## Metabolite changes after CRISPR disruption of SLC1A1 in human UMRC-6 renal carcinoma cells

SLC1A1 (EAAT3) imports aspartate and glutamate, which feed the tricarboxylic acid (TCA) cycle and nucleotide synthesis. In clear cell renal cell carcinoma, loss of the VHL tumour suppressor raises SLC1A1 expression; the study found this happens independently of HIF, through altered histone H3 lysine 27 acetylation. In UMRC-6 kidney cancer cells, SLC1A1 was disrupted by CRISPR with two independent guide RNAs, and the results are combined here. The knockout cells were compared with cells carrying a non-targeting guide.

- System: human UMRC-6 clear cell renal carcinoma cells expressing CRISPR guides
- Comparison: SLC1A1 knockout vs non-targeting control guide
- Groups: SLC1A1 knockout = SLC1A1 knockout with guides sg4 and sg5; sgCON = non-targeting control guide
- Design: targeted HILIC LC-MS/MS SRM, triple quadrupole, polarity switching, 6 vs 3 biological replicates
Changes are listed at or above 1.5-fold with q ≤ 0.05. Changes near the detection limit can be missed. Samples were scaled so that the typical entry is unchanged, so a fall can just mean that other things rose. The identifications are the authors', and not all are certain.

Of 153 compounds tested, 3 were higher and 19 lower in “SLC1A1 knockout” than in “sgCON”.

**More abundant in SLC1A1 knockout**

| compound | factor | same direction in | q |
| --- | --- | --- | --- |
| 4-Aminobenzoic acid | 7.2× | 6/6 | 0.0004 |
| O-Acetylserine | 2.9× | 6/6 | 0.01 |
| 4-Hydroxybenzoic acid | 2.5× | 6/6 | 0.01 |

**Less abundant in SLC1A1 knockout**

| metabolite | factor | same direction in | q |
| --- | --- | --- | --- |
| Hydroxyphenylpyruvic acid | 3.9× | 6/6 | 0.005 |
| NADH | 2.9× | 6/6 | 0.01 |
| Lactic acid | 2.7× | 6/6 | 0.001 |
| Malic acid | 2.3× | 6/6 | 7e-05 |
| 2-Oxoisovaleric acid | 2.2× | 6/6 | 0.0005 |
| Fumaric acid | 2.1× | 6/6 | 0.0004 |
| Maleic acid | 2× | 6/6 | 0.0007 |
| Thiamine pyrophosphate | 2× | 6/6 | 0.003 |
| Phenyllactic acid | 1.8× | 6/6 | 0.04 |
| Pyridoxine | 1.8× | 6/6 | 8e-05 |
| Phenylalanine | 1.7× | 6/6 | 0.0004 |
| Tryptophan | 1.7× | 6/6 | 0.003 |
| Indole | 1.6× | 6/6 | 0.003 |
| Cystathionine | 1.6× | 6/6 | 0.0005 |
| IMP | 1.6× | 6/6 | 0.02 |
| 2-Oxohexanoic acid | 1.6× | 6/6 | 0.05 |
| Allantoic acid | 1.6× | 6/6 | 0.01 |
| Methylmalonic acid | 1.6× | 6/6 | 0.003 |
| Pyroglutamic acid | 1.5× | 6/6 | 0.01 |

Decreases outnumber increases and include the TCA-cycle intermediates malate and fumarate, along with lactate, NADH and several aromatic amino acid derivatives such as hydroxyphenylpyruvate, phenylalanine and tryptophan. Cells carrying either guide show the same pattern, which argues against a quirk of one guide. 4-Aminobenzoic acid is the largest increase but is a low-intensity signal, and slower growth of the knockout cells could contribute to some of the changes.